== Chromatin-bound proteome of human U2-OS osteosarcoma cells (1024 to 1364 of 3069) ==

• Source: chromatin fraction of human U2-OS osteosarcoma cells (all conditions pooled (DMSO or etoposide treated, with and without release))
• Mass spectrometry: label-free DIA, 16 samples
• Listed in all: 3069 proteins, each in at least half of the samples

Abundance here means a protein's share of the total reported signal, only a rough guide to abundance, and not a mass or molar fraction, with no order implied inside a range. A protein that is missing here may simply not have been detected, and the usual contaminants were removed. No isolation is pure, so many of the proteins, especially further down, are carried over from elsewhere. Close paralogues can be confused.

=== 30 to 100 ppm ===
Gene	Protein id	Protein name	Usual location
AFG2A	Q8NB90	ATPase family gene 2 protein homolog A	cytoplasm and mitochondrion
AKAP17A	Q02040	A-kinase anchor protein 17A	nucleus
ALG3	Q92685	Dol-P-Man:Man(5)GlcNAc(2)-PP-Dol alpha-1,3-mannosyltransferase	endoplasmic reticulum
ALPP	P05187	Alkaline phosphatase, placental type	cell membrane
AMOTL2	Q9Y2J4	Angiomotin-like protein 2	recycling endosome and cytoplasm
AP2A1	O95782	AP-2 complex subunit alpha-1	cell membrane and membrane
AP2A2/AP2A1	O94973	AP-2 complex subunit alpha-2	cell membrane and membrane
AP2M1	Q96CW1	AP-2 complex subunit mu	cell membrane and membrane
AP2S1	P53680	AP-2 complex subunit sigma	cell membrane and membrane
API5	Q9BZZ5	Apoptosis inhibitor 5	nucleus and cytoplasm
ARGLU1	Q9NWB6	Arginine and glutamate-rich protein 1	nucleus and chromosome
ARMCX1	Q9P291	Armadillo repeat-containing X-linked protein 1	mitochondrion
ARMCX3	Q9UH62	Armadillo repeat-containing X-linked protein 3	mitochondrion and cytoplasm
ARPC1A	Q92747	Actin-related protein 2/3 complex subunit 1A	cytoplasm and cytoskeleton
ARPC5	O15511	Actin-related protein 2/3 complex subunit 5	cytoplasm and cytoskeleton
ASH2L	Q9UBL3	Set1/Ash2 histone methyltransferase complex subunit ASH2	nucleus
ASPH	Q12797	Aspartyl/asparaginyl beta-hydroxylase	endoplasmic reticulum and sarcoplasmic reticulum membrane
ATP1B1	P05026	Sodium/potassium-transporting ATPase subunit beta-1	cell membrane and apical cell membrane
ATP1B3	P54709	Sodium/potassium-transporting ATPase subunit beta-3	apical cell membrane and basolateral cell membrane
ATP5F1C	P36542	ATP synthase F(1) complex subunit gamma, mitochondrial	mitochondrion
ATP5F1D	P30049	ATP synthase F(1) complex subunit delta, mitochondrial	mitochondrion
ATP5MK	Q96IX5	ATP synthase F(0) complex subunit k, mitochondrial	mitochondrion
ATP5PD	O75947	ATP synthase peripheral stalk subunit d, mitochondrial	mitochondrion
ATP6AP2	O75787	Renin receptor	endoplasmic reticulum and lysosome
BACC1	Q8IXM2	BPTF-associated chromatin complex component 1	nucleus
BAX	Q07812	Apoptosis regulator BAX	mitochondrion and cytoplasm
BEND3	Q5T5X7	BEN domain-containing protein 3	nucleus and nucleolus
BIRC5	O15392	Baculoviral IAP repeat-containing protein 5	cytoplasm and nucleus
BMI1	P35226	Polycomb complex protein BMI-1	nucleus and cytoplasm
BPTF	Q12830	Nucleosome-remodeling factor subunit BPTF	cytoplasm and nucleus
BRD3	Q15059	Bromodomain-containing protein 3	nucleus and chromosome
BRD7	Q9NPI1	Bromodomain-containing protein 7	nucleus and chromosome
BUB3	O43684	Mitotic checkpoint protein BUB3	nucleus and chromosome
BUD13	Q9BRD0	BUD13 homolog	nucleus
C11orf98	E9PRG8	Uncharacterized protein C11orf98	
C19orf47	Q8N9M1	Uncharacterized protein C19orf47	
C1D	Q13901	Nuclear nucleic acid-binding protein C1D	nucleus and cytoplasm
C3orf38	Q5JPI3	Uncharacterized protein C3orf38	
CAPRIN1	Q14444	Caprin-1	cytoplasm and cytoplasmic ribonucleoprotein granule
CCAR1	Q8IX12	Cell division cycle and apoptosis regulator protein 1	cytoplasm and perinuclear region
CD40	P25942	Tumor necrosis factor receptor superfamily member 5	cell membrane and secreted
CDC73	Q6P1J9	Parafibromin	nucleus
CDCA2	Q69YH5	Cell division cycle-associated protein 2	nucleus
CDCA7L	Q96GN5	Cell division cycle-associated 7-like protein	cytoplasm and nucleus
CENPH	Q9H3R5	Centromere protein H	nucleus and chromosome
CENPI	Q92674	Centromere protein I	nucleus and chromosome
CENPM	Q9NSP4	Centromere protein M	nucleus and cytoplasm
CENPN	Q96H22	Centromere protein N	nucleus and chromosome
CENPO	Q9BU64	Centromere protein O	nucleus and chromosome
CENPP	Q6IPU0	Centromere protein P	nucleus and chromosome
CENPU	Q71F23	Centromere protein U	cytoplasm and nucleus
CENPV	Q7Z7K6	Centromere protein V	chromosome and centromere
CENPX	A8MT69	Centromere protein X	nucleus and chromosome
CFAP45	Q9UL16	Cilia- and flagella-associated protein 45	cytoplasm and cytoskeleton
CGAS	Q8N884	Cyclic GMP-AMP synthase	nucleus and chromosome
CGN	Q9P2M7	Cingulin	cell junction and tight junction
CHRAC1	Q9NRG0	Chromatin accessibility complex protein 1	nucleus
CLASP1	Q7Z460	CLIP-associating protein 1	cytoplasm and cytoskeleton
CMAS	Q8NFW8	N-acylneuraminate cytidylyltransferase	nucleus
COMTD1	Q86VU5	Catechol O-methyltransferase domain-containing protein 1	membrane
CORO2B	Q9UQ03	Coronin-2B	cytoplasm and cytoskeleton
COX20	Q5RI15	Cytochrome c oxidase assembly protein COX20, mitochondrial	mitochondrion
COX7A2L	O14548	Cytochrome c oxidase subunit 7A2-like, mitochondrial	mitochondrion
COX7B	P24311	Cytochrome c oxidase subunit 7B, mitochondrial	mitochondrion
CREB5	Q02930	Cyclic AMP-responsive element-binding protein 5	nucleus
CROCC	Q5TZA2	Rootletin	cytoplasm and cytoskeleton
CSNK1A1	P48729	Casein kinase I isoform alpha	cytoplasm and cytoskeleton
CSNK1D/CSNK1E	P48730	Casein kinase I isoform delta	cytoplasm and nucleus
CSTF1	Q05048	Cleavage stimulation factor subunit 1	nucleus
CTNNA1	P35221	Catenin alpha-1	cytoplasm and cytoskeleton
CUL1	Q13616	Cullin-1	
CUL4A	Q13619	Cullin-4A	
CUL4B	Q13620	Cullin-4B	cytoplasm and nucleus
CYB5B	O43169	Cytochrome b5 type B	mitochondrion
CYB5R3	P00387	NADH-cytochrome b5 reductase 3	endoplasmic reticulum and mitochondrion
CYBRD1	Q53TN4	Plasma membrane ascorbate-dependent reductase CYBRD1	cell membrane and apical cell membrane
DAD1	P61803	Dolichyl-diphosphooligosaccharide--protein glycosyltransferase subunit DAD1	endoplasmic reticulum
DARS1	P14868	Aspartate--tRNA ligase, cytoplasmic	cytoplasm and cytosol
DDB2	Q92466	DNA damage-binding protein 2	nucleus and chromosome
DDX31	Q9H8H2	ATP-dependent DNA helicase DDX31	nucleus and nucleolus
DDX42	Q86XP3	ATP-dependent RNA helicase DDX42	cytoplasm and nucleus
DDX6	P26196	Probable ATP-dependent RNA helicase DDX6	cytoplasm and p-body
DECR1	Q16698	2,4-dienoyl-CoA reductase [(3E)-enoyl-CoA-producing], mitochondrial	mitochondrion
DHCR7	Q9UBM7	7-dehydrocholesterol reductase	endoplasmic reticulum
DNAH6	Q9C0G6	Dynein axonemal heavy chain 6	cytoplasm and cytoskeleton
DNAJC9	Q8WXX5	DnaJ homolog subfamily C member 9	nucleus and cytoplasm
DNMT1	P26358	DNA (cytosine-5)-methyltransferase 1	nucleus
DNMT3B	Q9UBC3	DNA (cytosine-5)-methyltransferase 3B	nucleus
DPY19L1	Q2PZI1	Protein C-mannosyl-transferase DPY19L1	endoplasmic reticulum
DPY30	Q9C005	Protein dpy-30 homolog	nucleus and Golgi
DST	Q03001	Dystonin	cytoplasm and cytoskeleton
DUSP11	O75319	RNA/RNP complex-1-interacting phosphatase	nucleus
EHMT1	Q9H9B1	Histone-lysine N-methyltransferase EHMT1	nucleus and chromosome
EIF2S1	P05198	Eukaryotic translation initiation factor 2 subunit 1	cytoplasm and stress granule
EIF2S3	P41091	Eukaryotic translation initiation factor 2 subunit 3	cytoplasm and cytosol
EIF4A1	P60842	Eukaryotic initiation factor 4A-I	cytoplasm and perinuclear region
ELAVL2	Q12926	ELAV-like protein 2	
EMC3	Q9P0I2	ER membrane protein complex subunit 3	endoplasmic reticulum
EZH2	Q15910	Histone-lysine N-methyltransferase EZH2	nucleus
FAF2	Q96CS3	FAS-associated factor 2	cytoplasm and lipid droplet
FAM83H	Q6ZRV2	Protein FAM83H	cytoplasm and cytoskeleton
FKBP8	Q14318	Peptidyl-prolyl cis-trans isomerase FKBP8	mitochondrion
FLYWCH1	Q4VC44	FLYWCH-type zinc finger-containing protein 1	nucleus and chromosome
FRG1	Q14331	Protein FRG1	nucleus and cajal body
FXR1	P51114	RNA-binding protein FXR1	cytoplasm and cytoplasmic ribonucleoprotein granule
G3BP1	Q13283	Ras GTPase-activating protein-binding protein 1	cytoplasm and cytosol
GLB1	P16278	Beta-galactosidase	lysosome and cytoplasm
GLUD1	P00367	Glutamate dehydrogenase 1, mitochondrial	mitochondrion and endoplasmic reticulum
GNAI1	P63096	Guanine nucleotide-binding protein G(i) subunit alpha-1	nucleus and cytoplasm
GNAO1	P09471	Guanine nucleotide-binding protein G(o) subunit alpha	cell membrane and membrane
GNB4	Q9HAV0	Guanine nucleotide-binding protein subunit beta-4	
GOLGA7	Q7Z5G4	Golgin subfamily A member 7	Golgi
GRSF1	Q12849	G-rich sequence factor 1	mitochondrion and cytoplasm
GTF3C2	Q8WUA4	General transcription factor 3C polypeptide 2	nucleus
HAX1	O00165	HCLS1-associated protein X-1	mitochondrion and endoplasmic reticulum
HM13	Q8TCT9	Signal peptide peptidase	endoplasmic reticulum and membrane
HMGN3	Q15651	High mobility group nucleosome-binding domain-containing protein 3	nucleus
IARS1	P41252	Isoleucine--tRNA ligase, cytoplasmic	cytoplasm and cytosol
IFI16	Q16666	Gamma-interferon-inducible protein 16	nucleus and cytoplasm
ING5	Q8WYH8	Inhibitor of growth protein 5	nucleus and chromosome
INTS3	Q68E01	Integrator complex subunit 3	nucleus and cytoplasm
IQGAP3	Q86VI3	Ras GTPase-activating-like protein IQGAP3	
ISY1	Q9ULR0	Pre-mRNA-splicing factor ISY1 homolog	nucleus
ITPR3	Q14573	Inositol 1,4,5-trisphosphate-gated calcium channel ITPR3	endoplasmic reticulum and cytoplasmic vesicle
ITPRID2	P28290	Protein ITPRID2	cytoplasm
IWS1	Q96ST2	Protein IWS1 homolog	nucleus
JADE3	Q92613	Protein Jade-3	
JUN	P05412	Transcription factor Jun	nucleus
JUNB	P17275	Transcription factor JunB	nucleus
JUP	P14923	Junction plakoglobin	cell junction and adherens junction
KDELR1/KDELR2	P24390	ER lumen protein-retaining receptor 1	Golgi and cytoplasmic vesicle
KDM5A	P29375	Lysine-specific demethylase 5A	nucleus and nucleolus
KIAA1671	Q9BY89	Uncharacterized protein KIAA1671	
KIDINS220	Q9ULH0	Kinase D-interacting substrate of 220 kDa	membrane and late endosome
KIF18B	Q86Y91	Kinesin-like protein KIF18B	nucleus and cytoplasm
KMT2A	Q03164	Histone-lysine N-methyltransferase 2A	nucleus
KPNA6	O60684	Importin subunit alpha-7	
LAMTOR3	Q9UHA4	Ragulator complex protein LAMTOR3	late endosome membrane
LARP7	Q4G0J3	La-related protein 7	nucleus and nucleoplasm
LEMD3	Q9Y2U8	Inner nuclear membrane protein Man1	nucleus
LIN7A/LIN7C	O14910	Protein lin-7 homolog A	cell membrane and basolateral cell membrane
LSG1	Q9H089	Large subunit GTPase 1 homolog	cytoplasm and endoplasmic reticulum
LYAR	Q9NX58	Cell growth-regulating nucleolar protein	nucleus and nucleolus
MAD2L2	Q9UI95	Mitotic spindle assembly checkpoint protein MAD2B	nucleus and cytoplasm
MAGED1	Q9Y5V3	Melanoma-associated antigen D1	cytoplasm and cell membrane
MAGT1	Q9H0U3	Dolichyl-diphosphooligosaccharide--protein glycosyltransferase subunit MAGT1	cell membrane and endoplasmic reticulum
MCM3	P25205	DNA replication licensing factor MCM3	nucleus and chromosome
MCM5	P33992	DNA replication licensing factor MCM5	nucleus and chromosome
MDN1	Q9NU22	Midasin	nucleus and nucleolus
MELTF	P08582	Melanotransferrin	cell membrane
MGA	Q8IWI9	MAX gene-associated protein	nucleus
MICOS13	Q5XKP0	MICOS complex subunit MIC13	mitochondrion
MIDEAS	Q6PJG2	Mitotic deacetylase-associated SANT domain protein	nucleus
MIS18A	Q9NYP9	Protein Mis18-alpha	nucleus and chromosome
MKKS	Q9HB66	Alternative protein MKKS	
MLEC	Q14165	Malectin	endoplasmic reticulum
MOGS	Q13724	Mannosyl-oligosaccharide glucosidase	endoplasmic reticulum
MOV10	Q9HCE1	Helicase MOV-10	cytoplasm and p-body
MOXD1	Q6UVY6	DBH-like monooxygenase protein 1	endoplasmic reticulum
MPHOSPH6	Q99547	M-phase phosphoprotein 6	nucleus and nucleolus
MPRIP	Q6WCQ1	Myosin phosphatase Rho-interacting protein	cytoplasm and cytoskeleton
MRGBP	Q9NV56	MRG/MORF4L-binding protein	nucleus
MRPS7	Q9Y2R9	Small ribosomal subunit protein uS7m	mitochondrion
MT-CO1	P00395	Cytochrome c oxidase subunit 1	mitochondrion
MT-CYB	P00156	Cytochrome b	mitochondrion
MTF2	Q9Y483	Metal-response element-binding transcription factor 2	nucleus
MTX1	Q13505	Metaxin-1	membrane and mitochondrion
MYH10	P35580	Myosin-10	cell projection and lamellipodium
MYT1	Q01538	Myelin transcription factor 1	nucleus
NDUFA12	Q9UI09	NADH dehydrogenase [ubiquinone] 1 alpha subcomplex subunit 12	mitochondrion
NDUFB5	O43674	NADH dehydrogenase [ubiquinone] 1 beta subcomplex subunit 5, mitochondrial	mitochondrion
NDUFB8	O95169	NADH dehydrogenase [ubiquinone] 1 beta subcomplex subunit 8, mitochondrial	mitochondrion
NDUFB9	Q9Y6M9	NADH dehydrogenase [ubiquinone] 1 beta subcomplex subunit 9	mitochondrion
NDUFS4	O43181	NADH dehydrogenase [ubiquinone] iron-sulfur protein 4, mitochondrial	mitochondrion
NDUFS8	O00217	NADH dehydrogenase [ubiquinone] iron-sulfur protein 8, mitochondrial	mitochondrion
NEDD8	Q15843	Ubiquitin-like protein NEDD8	nucleus
NF2	P35240	Merlin	cell projection and filopodium membrane
NFIB	O00712	Nuclear factor 1 B-type	nucleus
NFYB	P25208	Nuclear transcription factor Y subunit beta	nucleus
NFYC	Q13952	Nuclear transcription factor Y subunit gamma	nucleus
NIPBL	Q6KC79	Nipped-B-like protein	nucleus and chromosome
NKRF	O15226	NF-kappa-B-repressing factor	nucleus and nucleolus
NLE1	Q9NVX2	Notchless protein homolog 1	nucleus and nucleolus
NME1/NME2	P15531	Nucleoside diphosphate kinase A	cytoplasm and nucleus
NNT	Q13423	NAD(P) transhydrogenase, mitochondrial	mitochondrion
NOP9	Q86U38	Nucleolar protein 9	
NOVA1	P51513	RNA-binding protein Nova-1	nucleus
NR2C2	P49116	Nuclear receptor subfamily 2 group C member 2	nucleus
NSD2	O96028	Histone-lysine N-methyltransferase NSD2	nucleus and chromosome
NSD3	Q9BZ95	Histone-lysine N-methyltransferase NSD3	nucleus and chromosome
NSMCE1	Q8WV22	Non-structural maintenance of chromosomes element 1 homolog	nucleus and chromosome
NSMCE3	Q96MG7	Non-structural maintenance of chromosomes element 3 homolog	cytoplasm and nucleus
NUP42	O15504	Nucleoporin NUP42	nucleus and nuclear pore complex
NUSAP1	Q9BXS6	Nucleolar and spindle-associated protein 1	cytoplasm and nucleus
OIP5	O43482	Protein Mis18-beta	nucleus and chromosome
ORC2	Q13416	Origin recognition complex subunit 2	nucleus
ORC5	O43913	Origin recognition complex subunit 5	nucleus and chromosome
P4HB	P07237	Protein disulfide-isomerase	endoplasmic reticulum and melanosome
PABPC4	Q13310	Polyadenylate-binding protein 4	cytoplasm
PACSIN3	Q9UKS6	Protein kinase C and casein kinase substrate in neurons protein 3	cytoplasm and cell membrane
PALS2	Q9NZW5	Protein PALS2	membrane
PARP12	Q9H0J9	Protein mono-ADP-ribosyltransferase PARP12	nucleus and Golgi
PGRMC1	O00264	Membrane-associated progesterone receptor component 1	microsome membrane and smooth endoplasmic reticulum membrane
PHC2	Q8IXK0	Polyhomeotic-like protein 2	nucleus
PHF2	O75151	Lysine-specific demethylase PHF2	nucleus and nucleolus
PHRF1	Q9P1Y6	PHD and RING finger domain-containing protein 1	
PLCD3	Q8N3E9	1-phosphatidylinositol 4,5-bisphosphate phosphodiesterase delta-3	membrane and cytoplasm
PLOD3	O60568	Multifunctional procollagen lysine hydroxylase and glycosyltransferase LH3	rough endoplasmic reticulum and endoplasmic reticulum
POLR1D	P0DPB6	DNA-directed RNA polymerases I and III subunit RPAC2	nucleus and nucleolus
POLR1F	Q3B726	DNA-directed RNA polymerase I subunit RPA43	nucleus and nucleolus
POLR2I	P36954	DNA-directed RNA polymerase II subunit RPB9	nucleus and nucleolus
POLR2K	P53803	DNA-directed RNA polymerases I, II, and III subunit RPABC4	nucleus and nucleolus
POM121	Q96HA1	Nuclear envelope pore membrane protein POM 121	nucleus and nuclear pore complex
POMGNT2	Q8NAT1	Protein O-linked-mannose beta-1,4-N-acetylglucosaminyltransferase 2	endoplasmic reticulum
POP1	Q99575	Ribonucleases P/MRP protein subunit POP1	nucleus and nucleolus
PPIL3	Q9H2H8	Peptidyl-prolyl cis-trans isomerase-like 3	
PPM1D	O15297	Protein phosphatase 1D	nucleus and cytoplasm
PPP1R18	Q6NYC8	Phostensin	cytoplasm and cytoskeleton
PPP2CB	P62714	Serine/threonine-protein phosphatase 2A catalytic subunit beta isoform	cytoplasm and nucleus
PPP2R1A	P30153	Serine/threonine-protein phosphatase 2A 65 kDa regulatory subunit A alpha isoform	cytoplasm and nucleus
PPWD1	Q96BP3	Peptidylprolyl isomerase domain and WD repeat-containing protein 1	nucleus
PRC1	O43663	Protein regulator of cytokinesis 1	nucleus and cytoplasm
PRDM2	Q13029	PR domain zinc finger protein 2	nucleus
PREB	Q9HCU5	Guanine nucleotide-exchange factor SEC12	endoplasmic reticulum and nucleus
PROCR	Q9UNN8	Endothelial protein C receptor	membrane
PSPC1	Q8WXF1	Paraspeckle component 1	nucleus and nucleolus
PURA	Q00577	Transcriptional activator protein Pur-alpha	nucleus
PURB	Q96QR8	Transcriptional regulator protein Pur-beta	nucleus
QARS1	P47897	Glutamine--tRNA ligase	cytoplasm and cytosol
QKI	Q96PU8	KH domain-containing RNA-binding protein QKI	nucleus and cytoplasm
RAB35	Q15286	Ras-related protein Rab-35	cell membrane and membrane
RAI14	Q9P0K7	Ankycorbin	cytoplasm and cytoskeleton
RAP2A/RAP2B/RAP2C	P10114	Ras-related protein Rap-2a	midbody and cell projection
RAP2C	Q9Y3L5	Ras-related protein Rap-2c	cytoplasm and recycling endosome membrane
RBBP5	Q15291	Retinoblastoma-binding protein 5	nucleus
RBBP6	Q7Z6E9	E3 ubiquitin-protein ligase RBBP6	nucleus and nucleolus
RBBP7	Q16576	Histone-binding protein RBBP7	nucleus
RBM15B	Q8NDT2	Putative RNA-binding protein 15B	nucleus and nucleoplasm
RBM42	Q9BTD8	RNA-binding protein 42	nucleus and cytoplasm
RBM45	Q8IUH3	RNA-binding protein 45	cytoplasm and nucleus
RCN2	Q14257	Reticulocalbin-2	endoplasmic reticulum
RGPD5	Q99666	RANBP2-like and GRIP domain-containing protein 5/6	cytoplasm
RHOT1	Q8IXI2	Mitochondrial Rho GTPase 1	mitochondrion
RLF	Q13129	Zinc finger protein Rlf	nucleus
RMDN2	Q96LZ7	Regulator of microtubule dynamics protein 2	membrane and cytoplasm
RMND1	Q9NWS8	Required for meiotic nuclear division protein 1 homolog	mitochondrion
RPA2	P15927	Replication protein A 32 kDa subunit	nucleus and pml body
RPA3	P35244	Replication protein A 14 kDa subunit	nucleus
RPP38	P78345	Ribonuclease P protein subunit p38	nucleus and nucleolus
RPRD1B	Q9NQG5	Regulation of nuclear pre-mRNA domain-containing protein 1B	nucleus
RPS15	P62841	Small ribosomal subunit protein uS19	cytoplasm
RPS29	P62273	Small ribosomal subunit protein uS14	cytoplasm and cytosol
RPSA	P08865	Small ribosomal subunit protein uS2	cell membrane and cytoplasm
RUNX1	Q01196	Runt-related transcription factor 1	nucleus
S100A10	P60903	Protein S100-A10	
SAMD1	Q6SPF0	Sterile alpha motif domain-containing protein 1	nucleus and chromosome
SAP130	Q9H0E3	Histone deacetylase complex subunit SAP130	nucleus
SCRIB	Q14160	Protein scribble homolog	cell membrane and cell junction
SDAD1	Q9NVU7	Protein SDA1 homolog	nucleus and nucleolus
SEC22B	O75396	Vesicle-trafficking protein SEC22b	endoplasmic reticulum and Golgi
SEC61A1	P61619	Protein transport protein Sec61 subunit alpha isoform 1	endoplasmic reticulum
SF1	Q15637	Splicing factor 1	nucleus
SLC16A1	P53985	Monocarboxylate transporter 1	cell membrane and basolateral cell membrane
SLC25A24	Q6NUK1	Mitochondrial adenyl nucleotide antiporter SLC25A24	mitochondrion
SLIRP	Q9GZT3	SRA stem-loop-interacting RNA-binding protein, mitochondrial	mitochondrion and nucleus
SMARCC1	Q92922	SWI/SNF complex subunit SMARCC1	nucleus and cytoplasm
SMARCC2	Q8TAQ2	SWI/SNF complex subunit SMARCC2	nucleus
SMARCD2	Q92925	SWI/SNF-related matrix-associated actin-dependent regulator of chromatin subfamily D member 2	nucleus
SMC5	Q8IY18	Structural maintenance of chromosomes protein 5	nucleus and chromosome
SMC6	Q96SB8	Structural maintenance of chromosomes protein 6	nucleus and chromosome
SMDT1	Q9H4I9	Essential MCU regulator, mitochondrial	mitochondrion
SMPDL3B	Q92485	Acid sphingomyelinase-like phosphodiesterase 3b	secreted and cell membrane
SNAP23	O00161	Synaptosomal-associated protein 23	cell membrane and synapse
SNRNP27	Q8WVK2	U4/U6.U5 small nuclear ribonucleoprotein 27 kDa protein	nucleus
SNTB2	Q13425	Beta-2-syntrophin	membrane and cytoplasmic vesicle
SP100	P23497	Nuclear autoantigen Sp-100	nucleus and pml body
SP3	Q02447	Transcription factor Sp3	nucleus and pml body
SPATS2L	Q9NUQ6	SPATS2-like protein	cytoplasm and nucleus
SPCS3	P61009	Signal peptidase complex subunit 3	endoplasmic reticulum
SPEN	Q96T58	Msx2-interacting protein	nucleus
SPIRE1	Q08AE8	Protein spire homolog 1	cytoplasm and cytoskeleton
SPNS1	Q9H2V7	Protein spinster homolog 1	lysosome and mitochondrion
SRBD1	Q8N5C6	S1 RNA-binding domain-containing protein 1	
SRSF2	Q01130	Serine/arginine-rich splicing factor 2	nucleus and nucleoplasm
STEAP3	Q658P3	Metalloreductase STEAP3	endosome membrane
STIM1	Q13586	Stromal interaction molecule 1	cell membrane and endoplasmic reticulum
STT3A	P46977	Dolichyl-diphosphooligosaccharide--protein glycosyltransferase subunit STT3A	endoplasmic reticulum
SUDS3	Q9H7L9	Sin3 histone deacetylase corepressor complex component SDS3	nucleus
SUPT4H1	P63272	Transcription elongation factor SPT4	nucleus
SURF4	O15260	Surfeit locus protein 4	endoplasmic reticulum and Golgi
SYF2	O95926	Pre-mRNA-splicing factor SYF2	nucleus
SYNJ2BP	P57105	Synaptojanin-2-binding protein	mitochondrion
TASOR2	Q5VWN6	Protein TASOR 2	
TCERG1	O14776	Transcription elongation regulator 1	nucleus
TERF1	P54274	Telomeric repeat-binding factor 1	nucleus and cytoplasm
TERF2IP	Q9NYB0	Telomeric repeat-binding factor 2-interacting protein 1	nucleus and cytoplasm
TFCP2	Q12800	Alpha-globin transcription factor CP2	nucleus
TFCP2L1	Q9NZI6	Transcription factor CP2-like protein 1	nucleus
TFEB/TFE3	P19484	Transcription factor EB	nucleus and cytoplasm
TFRC	P02786	Transferrin receptor protein 1	cell membrane and melanosome
TIMM50	Q3ZCQ8	Mitochondrial import inner membrane translocase subunit TIM50	mitochondrion and nucleus
TINF2	Q9BSI4	TERF1-interacting nuclear factor 2	nucleus and chromosome
TMEM209	Q96SK2	Transmembrane protein 209	membrane and nucleus
TMEM214	Q6NUQ4	Transmembrane protein 214	endoplasmic reticulum
TMEM97	Q5BJF2	Sigma intracellular receptor 2	rough endoplasmic reticulum membrane and nucleus
TNPO1	Q92973	Transportin-1	cytoplasm and nucleus
TNS2/TNS1	Q63HR2	Tensin-2	cell junction and focal adhesion
TOMM5	Q8N4H5	Mitochondrial import receptor subunit TOM5 homolog	mitochondrion
TOMM70	O94826	Mitochondrial import receptor subunit TOM70	mitochondrion
TOX4	O94842	TOX high mobility group box family member 4	nucleus and chromosome
TRIM28	Q13263	Transcription intermediary factor 1-beta	nucleus
TRPM4	Q8TD43	Transient receptor potential cation channel subfamily M member 4	cell membrane and endoplasmic reticulum
TTF1	Q15361	Transcription termination factor 1	nucleus and nucleolus
TUBA3C/TUBA3D/TUBA3E	P0DPH7	Tubulin alpha-3C chain	cytoplasm and cytoskeleton
TUBB2A/TUBB2B	Q13885	Tubulin beta-2A chain	cytoplasm and cytoskeleton
TXNL4A	P83876	Thioredoxin-like protein 4A	nucleus
UBP1	Q9NZI7	Upstream-binding protein 1	nucleus
UTP23	Q9BRU9	rRNA-processing protein UTP23 homolog	nucleus and nucleolus
VAPB	O95292	Vesicle-associated membrane protein-associated protein B/C	endoplasmic reticulum
VEZF1	Q14119	Vascular endothelial zinc finger 1	nucleus
VPS72	Q15906	Vacuolar protein sorting-associated protein 72 homolog	nucleus
VRK1	Q99986	Serine/threonine-protein kinase VRK1	nucleus and cytoplasm
WDR55	Q9H6Y2	WD repeat-containing protein 55	nucleus and nucleolus
WDR76	Q9H967	WD repeat-containing protein 76	
WDR82	Q6UXN9	WD repeat-containing protein 82	nucleus and chromosome
WDR89	Q96FK6	WD repeat-containing protein 89	
WIZ	O95785	Protein Wiz	nucleus
ZBTB20	Q9HC78	Zinc finger and BTB domain-containing protein 20	nucleus
ZC3H18	Q86VM9	Zinc finger CCCH domain-containing protein 18	nucleus
ZC3HAV1	Q7Z2W4	Zinc finger CCCH-type antiviral protein 1	cytoplasm and nucleus
ZCCHC8	Q6NZY4	Zinc finger CCHC domain-containing protein 8	nucleus and nucleoplasm
ZCCHC9	Q8N567	Zinc finger CCHC domain-containing protein 9	nucleus and nucleolus
ZMYM3	Q14202	Zinc finger MYM-type protein 3	nucleus
ZMYND11	Q15326	Zinc finger MYND domain-containing protein 11	nucleus and chromosome
ZMYND8	Q9ULU4	MYND-type zinc finger-containing chromatin reader ZMYND8	nucleus and chromosome
ZNF280C	Q8ND82	Zinc finger protein 280C	nucleus
ZNF281	Q9Y2X9	Zinc finger protein 281	nucleus
ZNF428	Q96B54	Zinc finger protein 428	
ZNF462	Q96JM2	Zinc finger protein 462	nucleus
ZNF532	Q9HCE3	Zinc finger protein 532	nucleus
ZNF579	Q8NAF0	Zinc finger protein 579	nucleus